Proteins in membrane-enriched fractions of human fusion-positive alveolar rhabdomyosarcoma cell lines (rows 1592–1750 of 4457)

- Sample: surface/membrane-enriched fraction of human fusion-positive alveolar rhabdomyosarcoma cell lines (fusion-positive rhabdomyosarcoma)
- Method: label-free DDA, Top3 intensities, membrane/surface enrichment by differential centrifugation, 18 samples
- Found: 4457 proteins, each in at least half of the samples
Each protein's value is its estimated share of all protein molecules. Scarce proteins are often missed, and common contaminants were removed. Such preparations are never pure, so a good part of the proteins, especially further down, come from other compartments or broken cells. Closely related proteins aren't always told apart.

| gene name | protein name | amount (ppm) | seen in | known location |
| --- | --- | --- | --- | --- |
| SDF2 | Stromal cell-derived factor 2 | 44 | 18/18 | secreted |
| PCYT1A | Choline-phosphate cytidylyltransferase A | 44 | 17/18 | cytoplasm and cytosol |
| PSMF1 | Proteasome inhibitor PI31 subunit | 44 | 17/18 | cytoplasm and endoplasmic reticulum |
| RPF2 | Ribosome production factor 2 homolog | 44 | 18/18 | nucleus and nucleolus |
| PFDN2 | Prefoldin subunit 2 | 44 | 18/18 | nucleus and cytoplasm |
| MRPS35 | Small ribosomal subunit protein mS35 | 44 | 18/18 | mitochondrion |
| UBAP2L | Ubiquitin-associated protein 2-like | 44 | 17/18 | nucleus and chromosome |
| SPCS1 | Signal peptidase complex subunit 1 | 44 | 18/18 | endoplasmic reticulum |
| EIF2B1 | Translation initiation factor eIF2B subunit alpha | 44 | 18/18 | cytoplasm and cytosol |
| CPNE2 | Copine-2 | 44 | 14/18 | cytoplasm and nucleus |
| TOLLIP | Toll-interacting protein | 44 | 18/18 | cytoplasm and endosome |
| CUL3 | Cullin-3 | 44 | 18/18 | nucleus and Golgi |
| ABHD12 | Lysophosphatidylserine lipase ABHD12 | 44 | 18/18 | endoplasmic reticulum |
| TMEM258 | Dolichyl-diphosphooligosaccharide--protein glycosyltransferase subunit TMEM258 | 44 | 18/18 | membrane and endoplasmic reticulum |
| CDKAL1 | Threonylcarbamoyladenosine tRNA methylthiotransferase | 44 | 16/18 | endoplasmic reticulum |
| CSTF2 | Cleavage stimulation factor subunit 2 | 44 | 18/18 | nucleus |
| GJA1 | Gap junction alpha-1 protein | 44 | 13/18 | cell membrane and cell junction |
| ENPP1 | Ectonucleotide pyrophosphatase/phosphodiesterase family member 1 | 44 | 17/18 | cell membrane and basolateral cell membrane |
| PDCD4 | Programmed cell death protein 4 | 44 | 16/18 | nucleus and cytoplasm |
| WDR77 | Methylosome protein WDR77 | 43 | 17/18 | nucleus and cytoplasm |
| PQBP1 | Polyglutamine-binding protein 1 | 43 | 17/18 | nucleus and cytoplasmic granule |
| PRP4K | Serine/threonine-protein kinase PRP4 homolog | 43 | 17/18 | nucleus and chromosome |
| AP1B1 | AP-1 complex subunit beta-1 | 43 | 18/18 | Golgi and cytoplasmic vesicle |
| BTF3L4 | Transcription factor BTF3 homolog 4 | 43 | 14/18 |  |
| NUP214 | Nuclear pore complex protein Nup214 | 43 | 18/18 | nucleus and nuclear pore complex |
| TPST1 | Protein-tyrosine sulfotransferase 1 | 43 | 16/18 | Golgi |
| EIF2B2 | Translation initiation factor eIF2B subunit beta | 43 | 17/18 | cytoplasm and cytosol |
| ZBTB14 | Zinc finger and BTB domain-containing protein 14 | 43 | 12/18 | nucleus |
| WASHC5 | WASH complex subunit 5 | 43 | 18/18 | cytoplasm and cytosol |
| FANCI | Fanconi anemia group I protein | 43 | 17/18 | nucleus and cytoplasm |
| DCAKD | Dephospho-CoA kinase domain-containing protein | 43 | 18/18 |  |
| TGOLN2 | Trans-Golgi network integral membrane protein 2 | 43 | 17/18 | cell membrane and Golgi |
| EXTL3 | Exostosin-like 3 | 43 | 15/18 | endoplasmic reticulum and Golgi |
| REPS1 | RalBP1-associated Eps domain-containing protein 1 | 43 | 18/18 | membrane and clathrin-coated pit |
| BAK1 | Bcl-2 homologous antagonist/killer | 43 | 18/18 | mitochondrion |
| WDR36 | WD repeat-containing protein 36 | 43 | 17/18 | nucleus and nucleolus |
| ECPAS | Proteasome adapter and scaffold protein ECM29 | 43 | 16/18 | endoplasmic reticulum and endosome |
| STX18 | Syntaxin-18 | 43 | 17/18 | endoplasmic reticulum and Golgi |
| DNAJC8 | DnaJ homolog subfamily C member 8 | 43 | 15/18 | nucleus |
| SNRPF | Small nuclear ribonucleoprotein F | 43 | 18/18 | cytoplasm and cytosol |
| RAB32 | Ras-related protein Rab-32 | 43 | 15/18 | mitochondrion and cytoplasmic vesicle |
| GTF3C3 | General transcription factor 3C polypeptide 3 | 43 | 18/18 | nucleus |
| CSDE1 | Cold shock domain-containing protein E1 | 43 | 17/18 | cytoplasm and stress granule |
| PSMA4 | Proteasome subunit alpha type-4 | 43 | 18/18 | cytoplasm and nucleus |
| ATP2B4 | Plasma membrane calcium-transporting ATPase 4 | 43 | 13/18 | cell membrane and cell projection |
| CAPZA2 | F-actin-capping protein subunit alpha-2 | 43 | 18/18 |  |
| LRP1 | Prolow-density lipoprotein receptor-related protein 1 | 43 | 14/18 | cell membrane and membrane |
| CD47 | Leukocyte surface antigen CD47 | 43 | 15/18 | cell membrane |
| AIMP1 | Aminoacyl tRNA synthase complex-interacting multifunctional protein 1 | 43 | 18/18 | nucleus and cytoplasm |
| FKBP15 | FK506-binding protein 15 | 43 | 17/18 | cytoplasm and cell projection |
| ACLY | ATP-citrate synthase | 43 | 18/18 | cytoplasm and cytosol |
| PSMD7 | 26S proteasome non-ATPase regulatory subunit 7 | 43 | 18/18 |  |
| RBMXL1 | RNA binding motif protein, X-linked-like-1 | 43 | 15/18 | nucleus |
| SEC22A | Vesicle-trafficking protein SEC22a | 42 | 18/18 | endoplasmic reticulum |
| CNOT2 | CCR4-NOT transcription complex subunit 2 | 42 | 18/18 | cytoplasm and nucleus |
| SLC5A6 | Sodium-dependent multivitamin transporter | 42 | 16/18 | cell membrane and apical cell membrane |
| TIMM44 | Mitochondrial import inner membrane translocase subunit TIM44 | 42 | 18/18 | mitochondrion |
| RAB22A | Ras-related protein Rab-22A | 42 | 18/18 | endosome membrane and cell membrane |
| RNGTT | mRNA-capping enzyme | 42 | 18/18 | nucleus |
| CTNNBL1 | Beta-catenin-like protein 1 | 42 | 16/18 | nucleus and cytoplasm |
| TMEM126A | Transmembrane protein 126A | 42 | 18/18 | mitochondrion |
| NGDN | Neuroguidin | 42 | 18/18 | nucleus and nucleolus |
| TELO2 | Telomere length regulation protein TEL2 homolog | 42 | 18/18 | cytoplasm and membrane |
| CDK5RAP3 | CDK5 regulatory subunit-associated protein 3 | 42 | 18/18 | endoplasmic reticulum and cytoplasm |
| SMARCE1 | SWI/SNF-related matrix-associated actin-dependent regulator of chromatin subfamily E member 1 | 42 | 16/18 | nucleus |
| FNDC3A | Fibronectin type-III domain-containing protein 3A | 42 | 16/18 | Golgi |
| EMC2 | ER membrane protein complex subunit 2 | 42 | 18/18 | endoplasmic reticulum |
| VKORC1 | Vitamin K epoxide reductase complex subunit 1 | 42 | 18/18 | endoplasmic reticulum |
| EXOSC3 | Exosome complex component RRP40 | 42 | 18/18 | cytoplasm and nucleus |
| PPP6R3 | Serine/threonine-protein phosphatase 6 regulatory subunit 3 | 42 | 18/18 | cytoplasm and nucleus |
| CYP51A1 | Lanosterol 14-alpha demethylase | 42 | 15/18 | endoplasmic reticulum and microsome membrane |
| TMEM209 | Transmembrane protein 209 | 42 | 17/18 | membrane and nucleus |
| ZC3HAV1 | Zinc finger CCCH-type antiviral protein 1 | 42 | 12/18 | cytoplasm and nucleus |
| S100A10 | Protein S100-A10 | 42 | 14/18 |  |
| TMEM245 | Transmembrane protein 245 | 42 | 18/18 | membrane |
| PLP2 | Proteolipid protein 2 | 42 | 18/18 | membrane |
| HOMER3 | Homer protein homolog 3 | 41 | 16/18 | cytoplasm and postsynaptic density |
| PACSIN3 | Protein kinase C and casein kinase substrate in neurons protein 3 | 41 | 18/18 | cytoplasm and cell membrane |
| RPRD2 | Regulation of nuclear pre-mRNA domain-containing protein 2 | 41 | 18/18 |  |
| WASHC4 | WASH complex subunit 4 | 41 | 16/18 | early endosome |
| TP53BP1 | TP53-binding protein 1 | 41 | 18/18 | nucleus and chromosome |
| TJP1 | Tight junction protein 1 | 41 | 18/18 | cell membrane and cell junction |
| B4GALT5 | Beta-1,4-galactosyltransferase 5 | 41 | 15/18 | Golgi |
| GATAD2B | Transcriptional repressor p66-beta | 41 | 18/18 | nucleus and chromosome |
| SLC4A7 | Sodium bicarbonate cotransporter 3 | 41 | 16/18 | basolateral cell membrane and apical cell membrane |
| ARHGEF1 | Rho guanine nucleotide exchange factor 1 | 41 | 18/18 | cytoplasm and membrane |
| ZMYM2 | Zinc finger MYM-type protein 2 | 41 | 18/18 | nucleus |
| GOLPH3 | Golgi phosphoprotein 3 | 41 | 18/18 | Golgi and mitochondrion |
| PPFIBP1 | Liprin-beta-1 | 41 | 17/18 | cytoplasm and cell cortex |
| PRKDC | DNA-dependent protein kinase catalytic subunit | 41 | 18/18 | nucleus and nucleolus |
| PSMA1 | Proteasome subunit alpha type-1 | 41 | 18/18 | cytoplasm and nucleus |
| EXOSC4 | Exosome complex component RRP41 | 41 | 18/18 | cytoplasm and nucleus |
| NOC2L | Nucleolar complex protein 2 homolog | 41 | 18/18 | nucleus and nucleoplasm |
| ZDHHC17 | Palmitoyltransferase ZDHHC17 | 41 | 18/18 | Golgi and cytoplasmic vesicle membrane |
| SNX3 | Sorting nexin-3 | 41 | 18/18 | early endosome and cytoplasmic vesicle |
| MOB1A | MOB kinase activator 1A | 41 | 18/18 |  |
| VPS4B | Vacuolar protein sorting-associated protein 4B | 41 | 17/18 | late endosome membrane |
| ANK2 | Ankyrin-2 | 41 | 18/18 | cytoplasm and cytoskeleton |
| NBAS | NBAS subunit of NRZ tethering complex | 41 | 18/18 | cytoplasm and endoplasmic reticulum |
| WDR33 | pre-mRNA 3' end processing protein WDR33 | 41 | 17/18 | nucleus |
| SEPTIN6 | Septin-6 | 40 | 17/18 | cytoplasm and cytoskeleton |
| HPCAL1 | Hippocalcin-like protein 1 | 40 | 18/18 | membrane |
| ACTR3 | Actin-related protein 3 | 40 | 18/18 | cytoplasm and cytoskeleton |
| IK | Protein Red | 40 | 16/18 | nucleus and nucleoplasm |
| NTPCR | Cancer-related nucleoside-triphosphatase | 40 | 18/18 |  |
| SNTB2 | Beta-2-syntrophin | 40 | 18/18 | membrane and cytoplasmic vesicle |
| MACF1 | Microtubule-actin cross-linking factor 1, isoforms 1/2/3/4/5 | 40 | 17/18 | cytoplasm and cytoskeleton |
| SPTAN1 | Spectrin alpha chain, non-erythrocytic 1 | 40 | 18/18 | cytoplasm and cytoskeleton |
| GGCX | Vitamin K-dependent gamma-carboxylase | 40 | 18/18 | endoplasmic reticulum |
| CBX5 | Chromobox protein homolog 5 | 40 | 18/18 | nucleus and chromosome |
| MME | Neprilysin | 40 | 14/18 | cell membrane |
| RAB35 | Ras-related protein Rab-35 | 40 | 18/18 | cell membrane and membrane |
| NCAPG2 | Condensin-2 complex subunit G2 | 40 | 17/18 | nucleus |
| CUL4A | Cullin-4A | 40 | 18/18 |  |
| INF2 | Inverted formin-2 | 40 | 18/18 | cytoplasm and perinuclear region |
| NDRG3 | Protein NDRG3 | 40 | 17/18 |  |
| H2AC14/H2AC12/H2AC11/… | Histone H2A type 1-J | 40 | 18/18 | nucleus and chromosome |
| NUP98 | Nuclear pore complex protein Nup98-Nup96 | 39 | 18/18 | nucleus and nuclear pore complex |
| DHX29 | ATP-dependent RNA helicase DHX29 | 39 | 15/18 | cytoplasm |
| STXBP3 | Syntaxin-binding protein 3 | 39 | 18/18 | cytoplasm and cytosol |
| SLC17A5 | Sialin | 39 | 9/18 | basolateral cell membrane and cytoplasmic vesicle |
| ALG11 | GDP-Man:Man(3)GlcNAc(2)-PP-Dol alpha-1,2-mannosyltransferase | 39 | 16/18 | endoplasmic reticulum |
| GIT1 | ARF GTPase-activating protein GIT1 | 39 | 16/18 | cytoplasm and synapse |
| STK11IP | Serine/threonine-protein kinase 11-interacting protein | 39 | 17/18 | cytoplasm |
| WDR18 | WD repeat-containing protein 18 | 39 | 18/18 | nucleus and nucleolus |
| SREK1 | Splicing regulatory glutamine/lysine-rich protein 1 | 39 | 15/18 | nucleus |
| PSMA6 | Proteasome subunit alpha type-6 | 39 | 18/18 | cytoplasm and nucleus |
| KANK2 | KN motif and ankyrin repeat domain-containing protein 2 | 39 | 18/18 | cytoplasm and mitochondrion |
| NUP35 | Nucleoporin NUP35 | 39 | 18/18 | nucleus and nuclear pore complex |
| RAB3D | Ras-related protein Rab-3D | 39 | 9/18 | cell membrane |
| YIPF1 | Protein YIPF1 | 39 | 17/18 | Golgi and late endosome membrane |
| VMA21 | Vacuolar ATPase assembly integral membrane protein VMA21 | 39 | 18/18 | endoplasmic reticulum and cytoplasmic vesicle |
| C1GALT1 | Glycoprotein-N-acetylgalactosamine 3-beta-galactosyltransferase 1 | 39 | 17/18 | membrane |
| EXOSC7 | Exosome complex component RRP42 | 39 | 16/18 | nucleus and nucleolus |
| FYTTD1 | UAP56-interacting factor | 39 | 18/18 | nucleus and nucleoplasm |
| PHAX | Phosphorylated adapter RNA export protein | 38 | 16/18 | nucleus and nucleoplasm |
| GLCE | D-glucuronyl C5-epimerase | 38 | 18/18 | Golgi |
| CDK6 | Cyclin-dependent kinase 6 | 38 | 16/18 | cytoplasm and nucleus |
| SGCB | Beta-sarcoglycan | 38 | 17/18 | cell membrane and sarcolemma |
| GBA1 | Lysosomal acid glucosylceramidase | 38 | 16/18 | lysosome |
| FAM162A | Protein FAM162A | 38 | 18/18 | mitochondrion |
| DHRS7 | Dehydrogenase/reductase SDR family member 7 | 38 | 17/18 | endoplasmic reticulum |
| RRAGC | Ras-related GTP-binding protein C | 38 | 15/18 | cytoplasm and nucleus |
| MAGT1 | Dolichyl-diphosphooligosaccharide--protein glycosyltransferase subunit MAGT1 | 38 | 18/18 | cell membrane and endoplasmic reticulum |
| PLIN2 | Perilipin-2 | 38 | 11/18 | membrane and lipid droplet |
| PPIE | Peptidyl-prolyl cis-trans isomerase E | 38 | 17/18 | nucleus |
| MRPS22 | Small ribosomal subunit protein mS22 | 38 | 17/18 | mitochondrion |
| SDAD1 | Protein SDA1 homolog | 38 | 18/18 | nucleus and nucleolus |
| EXOSC9 | Exosome complex component RRP45 | 38 | 16/18 | cytoplasm and nucleus |
| PAF1 | RNA polymerase II-associated factor 1 homolog | 38 | 17/18 | nucleus |
| WDR3 | WD repeat-containing protein 3 | 38 | 18/18 | nucleus and nucleolus |
| ATP7A | Copper-transporting ATPase 1 | 38 | 12/18 | Golgi and cell membrane |
| SPRYD7 | SPRY domain-containing protein 7 | 38 | 18/18 |  |
| RP2 | Protein XRP2 | 38 | 18/18 | cell membrane and cell projection |
| HSD17B11 | Estradiol 17-beta-dehydrogenase 11 | 38 | 18/18 | endoplasmic reticulum and lipid droplet |
| HLA-B | HLA class I histocompatibility antigen, B alpha chain | 38 | 15/18 | cell membrane and endoplasmic reticulum |
| GOLGA3 | Golgin subfamily A member 3 | 38 | 18/18 | cytoplasm and Golgi |
| RBM26 | RNA-binding protein 26 | 37 | 18/18 |  |
| SMARCB1 | SWI/SNF-related matrix-associated actin-dependent regulator of chromatin subfamily B member 1 | 37 | 17/18 | nucleus |